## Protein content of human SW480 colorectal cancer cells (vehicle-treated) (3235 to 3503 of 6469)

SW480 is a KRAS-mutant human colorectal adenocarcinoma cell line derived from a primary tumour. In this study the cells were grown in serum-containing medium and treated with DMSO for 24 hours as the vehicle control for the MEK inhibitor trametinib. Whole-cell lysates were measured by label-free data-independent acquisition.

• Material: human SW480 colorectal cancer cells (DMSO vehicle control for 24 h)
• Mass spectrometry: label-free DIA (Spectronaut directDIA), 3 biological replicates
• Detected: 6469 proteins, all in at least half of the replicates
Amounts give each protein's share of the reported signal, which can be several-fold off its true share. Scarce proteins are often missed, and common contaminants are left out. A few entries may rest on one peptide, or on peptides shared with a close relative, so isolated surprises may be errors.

gene,accession,name,share (ppm),detected_in
ELL,P55199,RNA polymerase II elongation factor ELL,35,3/3
SLAIN2,Q9P270,SLAIN motif-containing protein 2,35,3/3
RNGTT,O60942,mRNA-capping enzyme,35,3/3
COA1,Q9GZY4,Cytochrome c oxidase assembly factor 1 homolog,34,3/3
MPP7,Q5T2T1,MAGUK p55 subfamily member 7,34,3/3
CYBC1,Q9BQA9,Cytochrome b-245 chaperone 1,34,3/3
RAP1A,P62834,Ras-related protein Rap-1A,34,3/3
GAA,P10253,Lysosomal alpha-glucosidase,34,3/3
RFC1,P35251,Replication factor C subunit 1,34,3/3
UQCRQ,O14949,Cytochrome b-c1 complex subunit 8,34,3/3
REEP4,Q9H6H4,Receptor expression-enhancing protein 4,34,3/3
SYF2,O95926,Pre-mRNA-splicing factor SYF2,34,2/3
TCEAL4,Q96EI5,Transcription elongation factor A protein-like 4,34,3/3
CHD1,O14646,Chromodomain-helicase-DNA-binding protein 1,34,3/3
LBR,Q14739,Delta(14)-sterol reductase LBR,34,3/3
SIGMAR1,Q99720,Sigma non-opioid intracellular receptor 1,34,3/3
RBM15,Q96T37,RNA-binding protein 15,34,3/3
MGAT2,Q10469,"Alpha-1,6-mannosyl-glycoprotein 2-beta-N-acetylglucosaminyltransferase",34,3/3
DNAJB12,Q9NXW2,DnaJ homolog subfamily B member 12,34,3/3
COG5,Q9UP83,Conserved oligomeric Golgi complex subunit 5,34,3/3
LIPA,P38571,Lysosomal acid lipase/cholesteryl ester hydrolase,34,3/3
PIK3R1,P27986,Phosphatidylinositol 3-kinase regulatory subunit alpha,34,3/3
GPS2,Q13227,G protein pathway suppressor 2,34,3/3
REEP6,Q96HR9,Receptor expression-enhancing protein 6,34,3/3
SMPDL3B,Q92485,Acid sphingomyelinase-like phosphodiesterase 3b,34,3/3
ACAA1,P09110,"3-ketoacyl-CoA thiolase, peroxisomal",34,3/3
GLB1,P16278,Beta-galactosidase,34,3/3
USP32,Q8NFA0,Ubiquitin carboxyl-terminal hydrolase 32,34,3/3
ABHD6,Q9BV23,Monoacylglycerol lipase ABHD6,34,3/3
TCAF1,Q9Y4C2,TRPM8 channel-associated factor 1,34,3/3
SH3GLB1,Q9Y371,Endophilin-B1,34,3/3
MTPAP,Q9NVV4,"Poly(A) RNA polymerase, mitochondrial",34,3/3
HAUS6,Q7Z4H7,HAUS augmin-like complex subunit 6,34,3/3
BICD2,Q8TD16,Protein bicaudal D homolog 2,34,3/3
AHCTF1,Q8WYP5,Protein ELYS,34,3/3
PLXNA1,Q9UIW2,Plexin-A1,34,3/3
TARS2,Q9BW92,"Threonine--tRNA ligase, mitochondrial",34,3/3
CABIN1,Q9Y6J0,Calcineurin-binding protein cabin-1,34,2/3
STEEP1,Q9H5V9,STING ER exit protein,34,3/3
CDK4,P11802,Cyclin-dependent kinase 4,34,3/3
RDH13,Q8NBN7,Retinol dehydrogenase 13,34,3/3
TSFM,P43897,"Elongation factor Ts, mitochondrial",34,3/3
SLC1A4,P43007,Neutral amino acid transporter A,34,3/3
UNC119B,A6NIH7,Protein unc-119 homolog B,34,3/3
GPRC5C,Q9NQ84,G-protein coupled receptor family C group 5 member C,34,3/3
IRGQ,Q8WZA9,Immunity-related GTPase family Q protein,34,3/3
SDF2L1,Q9HCN8,Stromal cell-derived factor 2-like protein 1,34,3/3
PPP3R1,P63098,Calcineurin subunit B type 1,34,3/3
TIGAR,Q9NQ88,"Fructose-2,6-bisphosphatase TIGAR",34,3/3
MTMR1,Q13613,Phosphatidylinositol-3-phosphate phosphatase MTMR1,34,3/3
ASH2L,Q9UBL3,Set1/Ash2 histone methyltransferase complex subunit ASH2,34,3/3
WDR82,Q6UXN9,WD repeat-containing protein 82,34,3/3
PKN2,Q16513,Serine/threonine-protein kinase N2,34,3/3
GCDH,Q92947,"Glutaryl-CoA dehydrogenase, mitochondrial",34,3/3
SPC24,K7EJH0,Kinetochore protein Spc24,34,3/3
MRPL28,Q13084,Large ribosomal subunit protein bL28m,34,3/3
BLMH,Q13867,Bleomycin hydrolase,33,3/3
BAZ1A,Q9NRL2,Bromodomain adjacent to zinc finger domain protein 1A,33,3/3
AGTRAP,Q6RW13,Type-1 angiotensin II receptor-associated protein,33,3/3
MFSD1,Q9H3U5,Lysosomal dipeptide transporter MFSD1,33,3/3
TM7SF2,O76062,Delta(14)-sterol reductase TM7SF2,33,3/3
GOLGA7,Q7Z5G4,Golgin subfamily A member 7,33,3/3
TMEM205,Q6UW68,Transmembrane protein 205,33,3/3
RABAC1,Q9UI14,Prenylated Rab acceptor protein 1,33,3/3
OPTN,Q96CV9,Optineurin,33,3/3
MSH3,P20585,DNA mismatch repair protein Msh3,33,3/3
TXLNA,P40222,Alpha-taxilin,33,3/3
SMARCA2,P51531,SWI/SNF-related matrix-associated actin-dependent regulator of chromatin subfamily A member 2,33,3/3
TRAPPC6B,Q86SZ2,Trafficking protein particle complex subunit 6B,33,3/3
PRRC2A,P48634,Protein PRRC2A,33,3/3
RAD18,Q9NS91,E3 ubiquitin-protein ligase RAD18,33,2/3
IRF2BPL,Q9H1B7,Probable E3 ubiquitin-protein ligase IRF2BPL,33,2/3
PLCB3,Q01970,"1-phosphatidylinositol 4,5-bisphosphate phosphodiesterase beta-3",33,3/3
CDC45,O75419,Cell division control protein 45 homolog,33,3/3
ZC3H18,Q86VM9,Zinc finger CCCH domain-containing protein 18,33,3/3
LAMP2,P13473,Lysosome-associated membrane glycoprotein 2,33,3/3
SH3BP4,Q9P0V3,SH3 domain-binding protein 4,33,3/3
CDK8,P49336,Cyclin-dependent kinase 8,33,3/3
ITPRID2,P28290,Protein ITPRID2,33,3/3
TRIP11,Q15643,Thyroid receptor-interacting protein 11,33,3/3
TP53RK,Q96S44,EKC/KEOPS complex subunit TP53RK,33,3/3
MAGOH,P61326,Protein mago nashi homolog,33,3/3
MPP1,Q00013,55 kDa erythrocyte membrane protein,33,3/3
A0A0B4J2A0,A0A0B4J2A0,FGGY_N domain-containing protein,33,3/3
BAG5,Q9UL15,BAG family molecular chaperone regulator 5,33,3/3
EGLN1,Q9GZT9,Egl nine homolog 1,33,3/3
DUSP12,Q9UNI6,Dual specificity protein phosphatase 12,33,3/3
PSEN1,P49768,Presenilin-1,33,3/3
FIBP,O43427,Acidic fibroblast growth factor intracellular-binding protein,33,3/3
DBI,P07108,Acyl-CoA-binding protein,33,3/3
CD99,P14209,CD99 antigen,33,3/3
AP3B2,Q13367,AP-3 complex subunit beta-2,33,3/3
SMAP1,Q8IYB5,Stromal membrane-associated protein 1,33,3/3
GEMIN6,Q8WXD5,Gem-associated protein 6,33,3/3
EXOSC7,Q15024,Exosome complex component RRP42,33,3/3
NBAS,A2RRP1,NBAS subunit of NRZ tethering complex,33,3/3
SUZ12,Q15022,Polycomb protein SUZ12,33,3/3
EPB41,P11171,Protein 4.1,33,3/3
MRPL17,Q9NRX2,Large ribosomal subunit protein bL17m,33,3/3
ARHGEF16,Q5VV41,Rho guanine nucleotide exchange factor 16,33,3/3
PCF11,O94913,Pre-mRNA cleavage complex 2 protein Pcf11,33,3/3
OCIAD2,Q56VL3,OCIA domain-containing protein 2,33,3/3
REPS1,Q96D71,RalBP1-associated Eps domain-containing protein 1,33,3/3
SLC67A1,Q96BI1,Solute carrier family 67 member A1,33,3/3
MORC3,Q14149,MORC family CW-type zinc finger protein 3,33,3/3
SPCS2,Q15005,Signal peptidase complex subunit 2,33,3/3
NOC3L,Q8WTT2,Nucleolar complex protein 3 homolog,33,3/3
ARIH1,Q9Y4X5,E3 ubiquitin-protein ligase ARIH1,33,3/3
TOR1A,O14656,Torsin-1A,33,3/3
LRRN4CL,Q8ND94,LRRN4 C-terminal-like protein,33,2/3
TXNDC15,Q96J42,Thioredoxin domain-containing protein 15,33,3/3
GYG2,O15488,Glycogenin-2,33,3/3
NRM,Q8IXM6,Nurim,33,3/3
CBX1,P83916,Chromobox protein homolog 1,33,3/3
MICOS13,Q5XKP0,MICOS complex subunit MIC13,33,3/3
MT-ATP8,P03928,ATP synthase F(0) complex subunit 8,33,3/3
FAM118B,Q9BPY3,Protein FAM118B,33,3/3
RENBP,P51606,N-acylglucosamine 2-epimerase,33,2/3
CIAO1,O76071,Probable cytosolic iron-sulfur protein assembly protein CIAO1,33,3/3
SCAMP1,O15126,Secretory carrier-associated membrane protein 1,33,3/3
DDX31,F8WAJ0,RNA helicase,33,3/3
OXA1L,Q15070,Mitochondrial inner membrane protein OXA1L,33,3/3
MRPS31,Q92665,Small ribosomal subunit protein mS31,33,3/3
EEFSEC,P57772,Selenocysteine-specific elongation factor,33,3/3
TRUB1,Q8WWH5,Pseudouridylate synthase TRUB1,33,3/3
NUB1,Q9Y5A7,NEDD8 ultimate buster 1,32,3/3
FKBP15,Q5T1M5,FK506-binding protein 15,32,3/3
STK3,Q13188,Serine/threonine-protein kinase 3,32,3/3
VRK1,Q99986,Serine/threonine-protein kinase VRK1,32,3/3
UPF2,Q9HAU5,Regulator of nonsense transcripts 2,32,3/3
NDE1,Q9NXR1,Nuclear distribution protein nudE homolog 1,32,3/3
ASAH1,Q13510,Acid ceramidase,32,3/3
GLA,P06280,Alpha-galactosidase A,32,3/3
YIPF5,Q969M3,Protein YIPF5,32,3/3
ATRIP,Q8WXE1,ATR-interacting protein,32,3/3
ACP2,P11117,Lysosomal acid phosphatase,32,3/3
PLK1,P53350,Serine/threonine-protein kinase PLK1,32,3/3
IBA57,Q5T440,"Iron-sulfur cluster assembly factor IBA57, mitochondrial",32,3/3
TOPBP1,Q92547,DNA topoisomerase 2-binding protein 1,32,3/3
TTN,Q8WZ42,Titin,32,3/3
TFIP11,Q9UBB9,Tuftelin-interacting protein 11,32,3/3
HIGD1A,Q9Y241,"HIG1 domain family member 1A, mitochondrial",32,3/3
FAM210A,Q96ND0,Protein FAM210A,32,3/3
OTUD6B,Q8N6M0,Deubiquitinase OTUD6B,32,3/3
C1GALT1C1,Q96EU7,C1GALT1-specific chaperone 1,32,3/3
OSBPL9,Q96SU4,Oxysterol-binding protein-related protein 9,32,3/3
TRMT5,Q32P41,tRNA (guanine(37)-N(1))-methyltransferase,32,3/3
PAFAH1B2,P68402,Platelet-activating factor acetylhydrolase IB subunit alpha2,32,3/3
BUD23,O43709,18S rRNA (guanine-N(7))-methyltransferase,32,3/3
MOSPD2,Q8NHP6,Motile sperm domain-containing protein 2,32,3/3
TMEM192,Q8IY95,Transmembrane protein 192,32,3/3
ZMYND8,Q9ULU4,MYND-type zinc finger-containing chromatin reader ZMYND8,32,3/3
TACC1,O75410,Transforming acidic coiled-coil-containing protein 1,32,3/3
LPP,Q93052,Lipoma-preferred partner,32,3/3
SNRPE,P62304,Small nuclear ribonucleoprotein E,32,3/3
ZMYM3,Q14202,Zinc finger MYM-type protein 3,32,3/3
NAA25,Q14CX7,"N-alpha-acetyltransferase 25, NatB auxiliary subunit",32,3/3
PALM2AKAP2,Q9Y2D5,PALM2-AKAP2 fusion protein,32,3/3
ANAPC7,Q9UJX3,Anaphase-promoting complex subunit 7,32,3/3
VRK2,Q86Y07,Serine/threonine-protein kinase VRK2,32,3/3
ZFTRAF1,P0DTL6,Zinc finger TRAF-type-containing protein 1,32,3/3
SGF29,Q96ES7,SAGA-associated factor 29,32,3/3
AKAP17A,Q02040,A-kinase anchor protein 17A,32,3/3
GOLIM4,O00461,Golgi integral membrane protein 4,32,3/3
SKI,P12755,Ski oncogene,32,3/3
IGSF8,Q969P0,Immunoglobulin superfamily member 8,32,3/3
GSTT1,P30711,Glutathione S-transferase theta-1,32,3/3
MECP2,P51608,Methyl-CpG-binding protein 2,32,3/3
SRSF4,Q08170,Serine/arginine-rich splicing factor 4,32,3/3
TRAF6,Q9Y4K3,TNF receptor-associated factor 6,32,3/3
HLCS,P50747,Biotin--protein ligase,32,3/3
UTRN,P46939,Utrophin,32,3/3
MICAL1,Q8TDZ2,[F-actin]-monooxygenase MICAL1,32,3/3
PTER,Q96BW5,N-acetyltaurine hydrolase,32,3/3
RAB2B,Q8WUD1,Ras-related protein Rab-2B,32,3/3
CNOT9,Q92600,CCR4-NOT transcription complex subunit 9,32,3/3
MPP2,Q14168,MAGUK p55 subfamily member 2,32,3/3
RASA3,Q14644,Ras GTPase-activating protein 3,32,3/3
LMO7,F8WD26,LIM domain only protein 7,31,3/3
HDDC2,Q7Z4H3,5'-deoxynucleotidase HDDC2,31,3/3
MORC2,Q9Y6X9,ATPase MORC2,31,3/3
OLR1,P78380,Oxidized low-density lipoprotein receptor 1,31,2/3
FASTKD5,Q7L8L6,"FAST kinase domain-containing protein 5, mitochondrial",31,3/3
DSG2,Q14126,Desmoglein-2,31,3/3
SNRNP27,Q8WVK2,U4/U6.U5 small nuclear ribonucleoprotein 27 kDa protein,31,3/3
MTCL2,O94964,Microtubule cross-linking factor 2,31,3/3
NFS1,Q9Y697,Cysteine desulfurase,31,3/3
STX17,P56962,Syntaxin-17,31,3/3
FDFT1,P37268,Squalene synthase,31,3/3
ADA,P00813,Adenosine deaminase,31,3/3
BAG3,O95817,BAG family molecular chaperone regulator 3,31,3/3
MCMBP,Q9BTE3,Mini-chromosome maintenance complex-binding protein,31,3/3
TRABD,Q9H4I3,TraB domain-containing protein,31,3/3
MYO5A,Q9Y4I1,Unconventional myosin-Va,31,3/3
COL18A1,P39060,Collagen alpha-1(XVIII) chain,31,3/3
SETX,Q7Z333,Probable helicase senataxin,31,3/3
PLEKHA5,Q9HAU0,Pleckstrin homology domain-containing family A member 5,31,3/3
SNX4,O95219,Sorting nexin-4,31,3/3
CEP170,Q5SW79,Centrosomal protein of 170 kDa,31,3/3
MRPS6,P82932,Small ribosomal subunit protein bS6m,31,3/3
MRPS11,P82912,Small ribosomal subunit protein uS11m,31,3/3
TP53I3,Q53FA7,Quinone oxidoreductase PIG3,31,3/3
MRPS12,O15235,Small ribosomal subunit protein uS12m,31,3/3
CIAO2B,Q9Y3D0,Cytosolic iron-sulfur assembly component 2B,31,3/3
SENP3,Q9H4L4,Sentrin-specific protease 3,31,3/3
HEXIM1,O94992,Protein HEXIM1,31,3/3
SHTN1,A0MZ66,Shootin-1,31,3/3
ADPRS,Q9NX46,ADP-ribosylhydrolase ARH3,31,3/3
C9orf78,Q9NZ63,Splicing factor C9orf78,31,3/3
PTGFRN,Q9P2B2,Prostaglandin F2 receptor negative regulator,31,3/3
WAPL,Q7Z5K2,Wings apart-like protein homolog,31,3/3
USP15,Q9Y4E8,Ubiquitin carboxyl-terminal hydrolase 15,31,3/3
CCN2,P29279,CCN family member 2,31,3/3
C11orf54,Q9H0W9,Ester hydrolase C11orf54,31,2/3
NCOR1,O75376,Nuclear receptor corepressor 1,31,3/3
LYPLA2,O95372,Acyl-protein thioesterase 2,31,3/3
VAC14,Q08AM6,Protein VAC14 homolog,31,3/3
MLF2,Q15773,Myeloid leukemia factor 2,31,3/3
SNAPIN,O95295,SNARE-associated protein Snapin,31,3/3
SCFD1,Q8WVM8,Sec1 family domain-containing protein 1,31,3/3
ARHGAP17,Q68EM7,Rho GTPase-activating protein 17,31,3/3
INTS14,Q96SY0,Integrator complex subunit 14,31,3/3
TRIM32,Q13049,E3 ubiquitin-protein ligase TRIM32,31,3/3
TSPYL1,Q9H0U9,Testis-specific Y-encoded-like protein 1,31,2/3
INTS1,Q8N201,Integrator complex subunit 1,31,3/3
ZC3HAV1L,Q96H79,Zinc finger CCCH-type antiviral protein 1-like,31,3/3
RMC1,Q96DM3,Regulator of MON1-CCZ1 complex,31,3/3
UBE2E1,P51965,Ubiquitin-conjugating enzyme E2 E1,31,3/3
XRCC1,P18887,DNA repair protein XRCC1,31,3/3
MAP4K5,Q9Y4K4,Mitogen-activated protein kinase kinase kinase kinase 5,31,3/3
GTF2E2,P29084,Transcription initiation factor IIE subunit beta,31,3/3
VPS4B,O75351,Vacuolar protein sorting-associated protein 4B,31,3/3
PCTP,Q9UKL6,Phosphatidylcholine transfer protein,31,3/3
TRRAP,Q9Y4A5,Transformation/transcription domain-associated protein,31,3/3
CSRP2,Q16527,Cysteine and glycine-rich protein 2,31,3/3
CNNM3,Q8NE01,Metal transporter CNNM3,31,3/3
C6orf120,Q7Z4R8,UPF0669 protein C6orf120,31,3/3
MPHOSPH6,Q99547,M-phase phosphoprotein 6,31,3/3
ITGAE,P38570,Integrin alpha-E,31,2/3
SRCAP,Q6ZRS2,Helicase SRCAP,31,3/3
GLCE,O94923,D-glucuronyl C5-epimerase,31,3/3
AURKA,O14965,Aurora kinase A,30,3/3
KAT7,O95251,Histone acetyltransferase KAT7,30,3/3
PRC1,O43663,Protein regulator of cytokinesis 1,30,3/3
CKS1B,P61024,Cyclin-dependent kinases regulatory subunit 1,30,2/3
MYO6,Q9UM54,Unconventional myosin-VI,30,3/3
TSR2,Q969E8,Pre-rRNA-processing protein TSR2 homolog,30,2/3
ITPR2,Q14571,"Inositol 1,4,5-trisphosphate-gated calcium channel ITPR2",30,3/3
VPS13A,Q96RL7,Intermembrane lipid transfer protein VPS13A,30,3/3
SUN2,Q9UH99,SUN domain-containing protein 2,30,3/3
PARP12,Q9H0J9,Protein mono-ADP-ribosyltransferase PARP12,30,2/3
KCMF1,Q9P0J7,E3 ubiquitin-protein ligase KCMF1,30,3/3
GNA13,Q14344,Guanine nucleotide-binding protein subunit alpha-13,30,3/3
TMT1B,Q6UX53,Thiol S-methyltransferase TMT1B,30,3/3
GK,P32189,Glycerol kinase,30,3/3
SYNRG,Q9UMZ2,Synergin gamma,30,3/3
CARD19,Q96LW7,Caspase recruitment domain-containing protein 19,30,3/3
MSTO1,Q9BUK6,Protein misato homolog 1,30,3/3
SMYD3,Q9H7B4,Histone-lysine N-methyltransferase SMYD3,30,3/3
DVL3,Q92997,Segment polarity protein dishevelled homolog DVL-3,30,3/3
XRN1,Q8IZH2,5'-3' exoribonuclease 1,30,3/3
FARP1,Q9Y4F1,"FERM, ARHGEF and pleckstrin domain-containing protein 1",30,3/3
VPS45,Q9NRW7,Vacuolar protein sorting-associated protein 45,30,3/3
FUT8,Q9BYC5,"Alpha-(1,6)-fucosyltransferase",30,3/3
ODR4,Q5SWX8,Protein odr-4 homolog,30,3/3
AGO2,Q9UKV8,Protein argonaute-2,30,3/3
DCUN1D3,Q8IWE4,DCN1-like protein 3,30,3/3
MRPS30,Q9NP92,Large ribosomal subunit protein mL65,30,3/3
P3H1,Q32P28,Prolyl 3-hydroxylase 1,30,3/3